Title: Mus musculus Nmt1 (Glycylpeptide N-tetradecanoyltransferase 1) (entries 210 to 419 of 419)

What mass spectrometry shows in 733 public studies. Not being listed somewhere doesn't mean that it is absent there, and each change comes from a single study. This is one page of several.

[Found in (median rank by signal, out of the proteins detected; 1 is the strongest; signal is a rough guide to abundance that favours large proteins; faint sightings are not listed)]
- mesangial cells  #1300 of 3500 (1 study)
- liver-recruited macrophages  #1500 of 4600 (1 study)
- prostate  #1300 of 3100 (2 studies, 1000 to 1500)
- bone marrow  #1500 of 4400 (4 studies, 1500 to 1800)
- stomach  #2000 of 7700 (3 studies, 1900 to 2500)
- cortical cultures  #1500 of 4200 (1 study)
- ovary  #1900 of 6900 (2 studies, 1800 to 2100)
- bone marrow-derived macrophages (Mus musculus with Mycobacterium avium)  #1100 of 2100 (1 study)
- hippocampal graft (Homo sapiens with Mus musculus)  #2000 of 7600 (1 study)
- brain endothelial cells  #1500 of 4300 (5 studies, 970 to 2300)
- olfactory bulb  #1700 of 5200 (2 studies)
- motor cortex  #1100 of 2100 (1 study)
- hypothalamus  #1700 of 5000 (8 studies, middle half 1300 to 2100)
- lung  #1700 of 5400 (20 studies, middle half 1500 to 2000)
- Y1 cells  #1400 of 3400 (1 study)
- gonadal white adipocytes  #2100 of 7600 (1 study)
- colon epithelium (Mus musculus with Citrobacter rodentium)  #1900 of 6300 (1 study)
- kidney  #1800 of 5200 (21 studies, middle half 1600 to 2200)
- spinal cord stem cell cultures  #1700 of 4900 (1 study)
- corpus callosum  #1800 of 5100 (2 studies, 1700 to 1800)
- hippocampal slice culture  #1000 of 1800 (1 study)
- epididymal white adipose tissue  #1800 of 5500 (4 studies, 870 to 2100)
- suprachiasmatic nucleus  #970 of 1500 (1 study)
- intestinal epithelial cells  #2100 of 7300 (1 study)
- right atrium  #1900 of 5500 (1 study)
- testis  #1900 of 5500 (8 studies, middle half 1800 to 2000)
- soleus muscle  #1800 of 4900 (4 studies, 1400 to 2300)
- MII oocytes  #1800 of 5200 (2 studies, 1800 to 1900)
- left atrium  #1900 of 5500 (1 study)
- peritoneal exudate cells  #1800 of 4700 (1 study)
- oocytes  #1600 of 3700 (3 studies, 1100 to 2000)
- sciatic nerve  #2100 of 6400 (5 studies, 1300 to 2200)
- kidney abscess (Mus musculus with Staphylococcus aureus)  #1200 of 2100 (1 study)
- spleen T cells  #1500 of 3300 (1 study)
- subcutaneous white adipose tissue  #2000 of 6100 (3 studies, 1800 to 2600)
- spermatocytes  #2200 of 7000 (1 study)
- glomerulus  #1900 of 5100 (4 studies, 1200 to 2200)
- aortic arch  #1100 of 1700 (1 study)
- cerebellum  #1600 of 3600 (11 studies, middle half 1400 to 1800)
- heart  #1700 of 4100 (25 studies, middle half 1400 to 1900)
- muscle  #1600 of 3500 (2 studies, 1400 to 1700)
- ventral tegmental area  #1500 of 3200 (1 study)
- diaphragm  #2100 of 6100 (1 study)
- bone marrow-derived dendritic cells (Mus musculus with Murine coronavirus)  #1300 of 2600 (1 study)
- pancreatic ductal adenocarcinoma xenograft (Homo sapiens with Mus musculus)  #1400 of 2800 (1 study)
- intestine  #2100 of 6000 (4 studies, 1200 to 3100)
- dorsal root ganglion macrophages  #1200 of 1900 (1 study)
- thoracic aorta  #2400 of 7900 (1 study)
- astrocytes  #2300 of 6800 (2 studies, 990 to 3500)
- induced regulatory T cells  #1700 of 3800 (1 study)
- late 1-cell embryo  #2000 of 5200 (2 studies, 1900 to 2100)
- skeletal muscle  #1700 of 3800 (9 studies, middle half 1600 to 2100)
- gastrocnemius muscle  #1700 of 3800 (4 studies, 810 to 2300)
- tibialis anterior muscle  #1400 of 2500 (2 studies, 1300 to 1400)
- kidney tubules  #2200 of 6100 (2 studies, 1800 to 2500)
- alveolar type 2 cells  #1700 of 3700 (1 study)
- MIN6 cells  #2600 of 8300 (1 study)
- blood myeloid cells  #2200 of 6000 (1 study)
- splenic red pulp macrophages  #2300 of 6400 (1 study)
- spinal cord  #1700 of 3400 (4 studies, 1300 to 2200)
- pancreatic epithelial cells  #2100 of 5400 (1 study)
- femur  #2300 of 6200 (1 study)
- tail tendon  #1400 of 2300 (1 study)
- spermatogonia  #2300 of 5900 (2 studies)
- right ventricle  #2100 of 5000 (2 studies, 1500 to 2700)
- lymph node fibroblastic reticular cells  #1600 of 2800 (1 study)
- late 2-cell embryo  #2200 of 5200 (2 studies)
- morula  #2000 of 4300 (2 studies, 1900 to 2100)
- forearm bone  #2400 of 6400 (1 study)
- aortic root  #1500 of 2400 (1 study)
- kidney glomerulus  #2900 of 8800 (1 study)
- quadriceps muscle  #2000 of 4200 (2 studies, 1700 to 2400)
- pelvis  #2500 of 6100 (1 study)
- forepaw  #1900 of 3500 (1 study)
- synovial fluid cells  #1900 of 3100 (1 study)
- naive CD4+ T cells  #2100 of 3800 (3 studies, 1400 to 2300)
- oocytes and preimplantation embryos  #1700 of 2600 (1 study)
- full-grown oocytes  #2100 of 3800 (2 studies, 1600 to 2500)
- blood plasma  #1600 of 2400 (1 study)
- aorta  #2200 of 4200 (2 studies)
- tendon  #2100 of 3600 (1 study)
- back skin  #2100 of 3600 (1 study)
- calvaria  #2400 of 4600 (1 study)
- rectus femoris muscle  #1900 of 2700 (1 study)
- mammary xenograft tumor (Homo sapiens with Mus musculus)  #3300 of 8100 (1 study)
- cerebrospinal fluid  #1900 of 2800 (1 study)
- reprogrammed hepatocytes  #2300 of 3800 (1 study)
- activated CD4+ T cells  #2600 of 4600 (2 studies, 2200 to 2900)
- MH22a cells  #3000 of 6300 (1 study)
- circle of Willis  #2500 of 4000 (1 study)
- sperm  #2700 of 4600 (2 studies, 2600 to 2800)
- peritoneal mast cells  #2900 of 4700 (1 study)
- mini-oocytes  #3300 of 6000 (1 study)

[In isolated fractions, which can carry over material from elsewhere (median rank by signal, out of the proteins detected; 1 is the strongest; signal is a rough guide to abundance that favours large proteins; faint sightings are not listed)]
- hepatic stellate cells, cytosol  #43 of 3100 (1 study)
- J774 macrophages, light membranes  #75 of 3100 (1 study)
- hepatic stellate cells, membranes  #290 of 3900 (1 study)
- mesothelial cells, cytosol  #330 of 4200 (1 study)
- embryonic stem cells, cytosol  #400 of 3300 (1 study)
- embryonic stem cells, nucleus  #600 of 5400 (2 studies, 510 to 700)
- frontal cortex, synaptosomes  #460 of 3000 (1 study)
- C2C12 cells, cytoplasm  #710 of 6900 (1 study)
- embryonic stem cells, nuclear extract  #440 of 2700 (1 study)
- B16-F10 cells, protein aggregates  #340 of 1400 (1 study)
- MH-S cells, extracellular vesicles  #600 of 4300 (1 study)
- blood plasma, extracellular vesicles  #360 of 1500 (1 study)
- bone marrow, cytoplasm  #820 of 7300 (1 study)
- hippocampus, cytosol  #850 of 7800 (1 study)
- testis, 80S ribosomes  #360 of 1300 (1 study)
- iKras PDAC cells, RNA-bound proteins (OOPS interface)  #500 of 2600 (1 study)
- cerebral cortex, cytosol  #900 of 8200 (1 study)
- retina photoreceptor segments, photoreceptor segments  #630 of 3000 (1 study)
- MC38 cells, culture medium  #480 of 1800 (1 study)
- embryonic fibroblasts, chromatin gradient fraction 4  #520 of 1900 (1 study)
- heart left ventricle, soluble fraction  #740 of 3800 (1 study)
- embryonic fibroblasts, cytoplasm  #550 of 2000 (1 study)
- small intestinal epithelial cells, cytosol  #870 of 4900 (1 study)
- pancreatic cancer cells, culture medium  #680 of 2800 (1 study)
- dermal microvascular endothelial cells, extracellular vesicles  #750 of 3300 (1 study)
- iKras PDAC cells, OOPS organic phase  #700 of 2800 (1 study)
- embryonic fibroblasts, membranes  #810 of 3700 (1 study)
- embryonic stem cells, chromatin  #720 of 2900 (1 study)
- mesothelial cells, membranes  #1000 of 6000 (1 study)
- liver, membranes  #670 of 2400 (1 study)
- liver, cytoplasm  #1200 of 6600 (1 study)
- brain, synaptic vesicles  #800 of 3100 (1 study)
- cancer-associated fibroblasts, culture medium  #870 of 3400 (1 study)
- stem cells, chromatin  #980 of 4300 (1 study)
- cortical neuron soma, soma  #1100 of 5800 (1 study)
- brown adipocytes, mitochondria  #880 of 3200 (1 study)
- astrocytes, culture medium  #900 of 3400 (1 study)
- pluripotent stem cells, chromatin  #1200 of 5600 (1 study)
- bone marrow neutrophils, neutrophil extracellular traps (Mus musculus with SFTS virus)  #1000 of 4200 (1 study)
- bone marrow neutrophils, neutrophil extracellular traps  #1100 of 4600 (1 study)
- liver, post-nuclear supernatant  #1100 of 3800 (1 study)
- hippocampus, synaptosomes  #1300 of 5600 (2 studies, 900 to 1700)
- inferior colliculus, synaptosome-enriched P2 fraction  #1300 of 4700 (1 study)
- brain endothelial cells, extracellular vesicles  #1300 of 4900 (1 study)
- liver, nuclear extract  #1600 of 6500 (1 study)
- striatum, synaptosomes  #1800 of 7800 (1 study)
- cerebral cortex, synaptosomes  #1900 of 8100 (1 study)
- brain microvessels, microvascular fragments  #2300 of 9100 (1 study)
- gonadal white adipocytes, culture medium  #2000 of 6900 (1 study)
- bone marrow, membranes  #2300 of 8900 (1 study)

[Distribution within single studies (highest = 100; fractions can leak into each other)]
- thymus 100, spleen 69, lung 29
- blastocyst 100, morula 31, MII oocytes 29, 8-cell embryo 28, down to 4-cell embryo 21
- cultured microglia 100, microglia 61, BV-2 cells 49
- dorsal root ganglion 100, paw skin 59, dorsal spinal cord 47, sciatic nerve 42
- fractions of neural stem cells: cytosol 100, whole 57, nucleus 32
- fractions of 4T1 cells: 2800 g pellet 100, large extracellular vesicles 87, small extracellular vesicles 82, blebbisomes 43, down to motile vesicles 22

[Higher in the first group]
- LPS + IL-4 stimulation vs naive [primary B cells from mouse lymph nodes, activated in culture]: 2.5× (n=3)
- LPS and IL-4 (24 h) vs naive [CD19+ B cells sorted from lymph nodes of adult C57BL/6 mice]: 2.1× (n=3)
- anti-CD40 (40 h) vs naive [B cells purified from lymph nodes of adult C57BL/6 mice]: 1.8× (n=3)
- anti-CD40 + IL-4 (40 h) vs naive [B cells purified from lymph nodes of adult C57BL/6 mice]: 2.3× (n=3)
- anti-IgM (40 h) vs naive [B cells purified from lymph nodes of adult C57BL/6 mice]: 2.9× (n=3)
- anti-IgM + anti-CD40 (40 h) vs naive [B cells purified from lymph nodes of adult C57BL/6 mice]: 3.7× (n=3); this study has 2 more such comparisons
- blastocyst vs full-grown oocyte [blastocysts from C57BL/6J female x PWK/PhJ male mice, cultured in vitro from 8-cell embryos vs full-grown oocytes of C57BL/6J female mice]: 3.8× (n=2)
- 24 h anti-CD3/CD28 activation vs resting, wild type [naive CD4 T cells sorted from lymph nodes of mice]: 2.2× (n=3)
- CD3/CD28 stimulation for 48 h vs not stimulated, Foxk1 knockout [CD8+ T cells from wild-type mice]: 1.7× (n=4)
- medium from Atg7 knockout adipocytes vs medium from wild type adipocytes, both on high-fat diet [medium conditioned for 24 h by gonadal white adipose tissue adipocytes from high-fat-diet-fed mice]: 1.6× (n=4)
- heterozygous Chchd10 mutant knock-in vs wild type [heart tissue of mice]: 1.4× (n=4)
- GLP-1RA vs vehicle [hypothalamus of male diet-induced obese C57BL/6J mice]: 1.5× (n=5)
- bleomycin vs saline, in Vcan heterozygous mice [lung tissue of mice]: 2× (n=3)
- Neisseria OMVs (50 µg/mL, 24 h) vs PBS [mouse macrophages in culture]: 1.6× (n=3)
- 24 h 2D culture of primary hepatocytes vs whole liver [primary hepatocytes isolated from liver of adult male C57BL/6NTac mice and 2D-cultured vs liver of adult male C57BL/6NTac mice]: 2.6× (n=8)
- Ube2h conditional knockout vs wild type [sorted blood reticulocytes of mice]: 1.3× (n=3)
- Maea conditional knockout (Vav1-Cre) vs wild type [sorted blood reticulocytes of mice]: 1.4× (n=2)
- cold (5 °C) vs thermoneutral (30 °C), 3 weeks [subcutaneous white adipose tissue of male C57BL/6J mice]: 1.8× (n=5)

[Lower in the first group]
- high-fat diet vs normal chow diet [interscapular brown adipose tissue of mice]: 1.5× (n=4)
- wild-type C. rodentium-attached cells (6 dpi) vs uninfected [EpCAM+ colonic epithelial cells sorted from distal colon of C57BL/6 mice]: 1.3× (n=3)
- CRM12 C. rodentium-attached cells (6 dpi) vs uninfected [EpCAM+ colonic epithelial cells sorted from distal colon of C57BL/6 mice]: 1.6× (n=3)
- C. rodentium-attached vs non-attached cells, CRM12 infection at 6 dpi [EpCAM+ colonic epithelial cells sorted from distal colon of C57BL/6 mice]: 1.4× (n=3)
- CYLD-deficient vs wild-type, day 3 of reprogramming [mouse embryonic fibroblasts and early iPSC colonies during reprogramming with Yamanaka factors]: 1.6× (n=3)
- CYLD-deficient vs wild-type, day 4 of reprogramming [mouse embryonic fibroblasts and early iPSC colonies during reprogramming with Yamanaka factors]: 1.6× (n=3)
- mTOR inhibitor (48 h) vs untreated [mouse E14 embryonic stem cells]: 1.7× (n=3)
- MYC-driven hepatocellular carcinoma (MYC on) vs normal liver (MYC off) [liver of LAP-tTA/tetO-MYC mice]: 6.2× (n=9)
- tirapazamine-resistant subline (kept in 5 µM tirapazamine) vs parental line [mouse MH22a hepatoma cells]: 1.4× (n=3)
- postnatal day 15 vs day 10 [oocytes isolated from mouse ovaries]: 1.7× (n=6)

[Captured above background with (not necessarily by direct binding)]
- TurboID-expressing cells vs untransduced cells, both with biotin and PBS [streptavidin pull-downs of biotinylated proteins from BV-2 mouse microglia expressing TurboID alone vs streptavidin pull-downs of biotinylated proteins from untransduced BV-2 mouse microglia]: quantified only in TurboID PBS (n=3)
- Advillin-Cre TurboID vs Cre-negative control, both given biotin water [streptavidin pull-downs from L3-L5 dorsal root ganglia of adult mice fed biotin water]: 7.7× (n=8)
- FLAG-Eif4a2 isoform 1 pull-down vs empty FLAG vector [anti-FLAG pull-downs from Eif4a2-knockout mouse embryonic stem cells]: quantified only in Eif4a2 iso1 (n=3)
- HOXA5 pull-down vs IgG control [chromatin immunoprecipitates from formaldehyde-crosslinked lung of C57BL/6N mice]: 2.8× (n=4)
- POLE3-TurboID pull-down vs control [streptavidin pull-downs of biotinylated proteins from S-phase synchronized mouse NIH3T3 cells]: 14× (n=2)
- POLE4-TurboID pull-down vs control [streptavidin pull-downs of biotinylated proteins from S-phase synchronized mouse NIH3T3 cells]: 2.8× (n=2)
- CHD1 antibody pull-down vs IgG control pull-down [anti-CHD1 pull-downs of crosslinked chromatin from mouse prostate adenocarcinoma epithelial cells vs anti-IgG pull-downs of crosslinked chromatin from mouse prostate adenocarcinoma epithelial cells]: 370× (n=2)
- B2 SINE 5' fragment RNA pull-down vs biotin-only pull-down [sciatic nerve axoplasm of mice, pulled down with biotinylated RNA]: 2.7× (n=3)

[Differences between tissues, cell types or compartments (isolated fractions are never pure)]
- MoVes vs small EVs [extracellular vesicles from mouse 4T1 breast cancer cells]: 3.1× lower (n=3)
- MoVes vs large EVs [extracellular vesicles from mouse 4T1 breast cancer cells]: 4.3× lower (n=3)
- isolated brain endothelial cells vs full brain tissue [Mus musculus]: 2× lower (n=4)
- GFP-positive interneurons vs GFP-negative cells, both sham [Mus musculus]: 1.5× lower (n=6)
- dorsal spinal cord vs dorsal root ganglia [Mus musculus]: 2.1× lower (n=6)
- kidney vs liver, ZT4 [Mus musculus nuclear extract]: 1.6× lower (n=3)
- kidney vs liver, ZT7 [Mus musculus nuclear extract]: 1.9× lower (n=3)
- left atrium vs left ventricle [heart tissue of mice]: 1.5× lower (n=3)
- lung vs liver, ZT7 [Mus musculus nuclear extract]: 2.5× lower (n=3)
- nucleus vs whole cell input [mouse neural stem cells]: 1.7× lower (n=4)
- nucleus vs cytosol [mouse neural stem cells]: 3× lower (n=4)
- outer nuclear layer vs photoreceptor segments, in control mice [Mus musculus]: 2.7× lower (n=6)
- TIS vs parental cell lysate [Mus musculus T-cell blasts]: 35× lower (n=3)
- exosomes vs parental cell lysate [Mus musculus T-cell blasts]: 3.2× lower (n=3)
- TIS vs parental cell lysate [Mus musculus T-cell blasts]: 7.1× lower (n=3)
- exosomes vs parental cell lysate [Mus musculus T-cell blasts]: 1.9× lower (n=3)
- tendon vs central muscle [soleus muscle of mice, dissected into parts]: 2.1× lower (n=4)
- tendon vs muscle-tendon junction [soleus muscle of mice, dissected into parts]: 2.3× lower (n=4)

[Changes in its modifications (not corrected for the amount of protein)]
- S44 phosphorylation (O70310): pilocarpine-induced status epilepticus vs mock treatment, both 4 h after, diazepam given to both [hippocampus of adult male C57BL/6N mice]: 1.5× lower (n=4)
- S47 phosphorylation (O70310): dexamethasone vs untreated, both unstimulated [mouse 3T3-L1 adipocytes differentiated in culture]: 1.6× lower (n=4)
- S47 phosphorylation (O70310): ruxolitinib and EPO vs EPO alone, wild-type JAK2 [mouse Ba/F3 pro-B cells expressing JAK2]: 1.9× lower (n=4)
- S47 phosphorylation (O70310): HBSS starvation (1 h) vs fed DMEM, in ULK1-re-expressing cells [ULK1/ULK2 double knockout mouse embryonic fibroblasts]: 1.7× higher (n=5)
- S47 phosphorylation (O70310): pilocarpine-induced status epilepticus vs mock treatment, both 4 h after, diazepam given to both [hippocampus of adult male C57BL/6N mice]: 1.5× lower (n=4)
- S47 phosphorylation (O70310): 450 mOsm/l medium vs 350 mOsm/l control, both at 37 °C [quiescent primary lung fibroblasts from mice, grown to confluence in culture]: 1.4× lower (n=2)
- S69 phosphorylation (O70310): Ybx1 shRNA knockdown vs non-targeting shRNA [mouse Ba/F3 pro-B cells expressing JAK2 V617F]: 2.1× higher (n=4)